Interaction partners of non-cleavable G73,74A versus wild-type FUBI-eS30 (FAU) in human HEK293 cells

FUBI-eS30 is a fusion of a ubiquitin-like protein and a ribosomal protein, and FUBI must be cleaved off for normal maturation of the 40S ribosomal subunit. Here, proteins co-purifying with a tagged G73,74A mutant that cannot be cleaved are compared with those co-purifying with tagged wild-type FUBI-eS30 from HEK293 cells. The idea was that a protease might stay bound to an uncleavable substrate. To reach comparable bait levels, expression of wild-type and mutant was induced with different tetracycline doses.

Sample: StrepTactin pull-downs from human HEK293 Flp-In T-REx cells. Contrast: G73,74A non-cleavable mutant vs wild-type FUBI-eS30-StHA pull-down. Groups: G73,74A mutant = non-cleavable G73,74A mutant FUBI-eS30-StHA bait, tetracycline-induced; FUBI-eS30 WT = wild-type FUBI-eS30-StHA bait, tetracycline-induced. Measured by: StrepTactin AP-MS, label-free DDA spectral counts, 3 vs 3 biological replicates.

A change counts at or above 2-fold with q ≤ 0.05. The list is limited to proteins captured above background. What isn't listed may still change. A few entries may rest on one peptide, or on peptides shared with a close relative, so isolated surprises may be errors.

Of 2021 proteins tested, 19 were higher and 3 lower in “G73,74A mutant” than in “FUBI-eS30 WT”.

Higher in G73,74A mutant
SUPV3L1 (ATP-dependent RNA helicase SUPV3L1, mitochondrial): 25x, 3/3 agree; NAP1L4 (Nucleosome assembly protein 1-like 4): 17x, 3/3 agree; UPF1 (Regulator of nonsense transcripts 1): 17x, 3/3 agree; MTHFD1 (C-1-tetrahydrofolate synthase, cytoplasmic): 14x, 3/3 agree; GNL3L (Guanine nucleotide-binding protein-like 3-like protein): 13x, 3/3 agree; NVL (Nuclear valosin-containing protein-like): 11x, 3/3 agree; SFPQ (Splicing factor, proline- and glutamine-rich): 9.7x, 3/3 agree; GNL2 (Nucleolar GTP-binding protein 2): 7.5x, 3/3 agree; CAPRIN1 (Caprin-1): 6x, 3/3 agree.
NAP1L1 (Nucleosome assembly protein 1-like 1): 4.1x, 3/3 agree; NAT10 (RNA cytidine acetyltransferase): 2.8x, 3/3 agree; IFRD1 (Interferon-related developmental regulator 1): 2.4x, 3/3 agree.

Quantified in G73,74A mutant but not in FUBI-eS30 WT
USP10 (Ubiquitin carboxyl-terminal hydrolase 10): 3/3 replicates; NEMF (Ribosome quality control complex subunit NEMF): 3/3 replicates; NMD3 (60S ribosomal export protein NMD3): 3/3 replicates; EIF5B (Eukaryotic translation initiation factor 5B): 3/3 replicates; DNAJC21 (DnaJ homolog subfamily C member 21): 3/3 replicates; DUSP12 (Dual specificity protein phosphatase 12): 3/3 replicates; DDRGK1 (DDRGK domain-containing protein 1): 3/3 replicates.

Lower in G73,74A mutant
PDAP1 (28 kDa heat- and acid-stable phosphoprotein): 47x, 3/3 agree; MAP1B (Microtubule-associated protein 1B): 3.7x, 3/3 agree; EIF2D (Eukaryotic translation initiation factor 2D): 3.2x, 3/3 agree.

The deubiquitinase USP10 was detected only with the non-cleavable bait. The 60S export factor NMD3, the ribosome quality-control factor NEMF, and nucleolar GTPases GNL2 and GNL3L are also higher, consistent with the mutant being held up in ribosome assembly. PDAP1 is sharply lower on the mutant.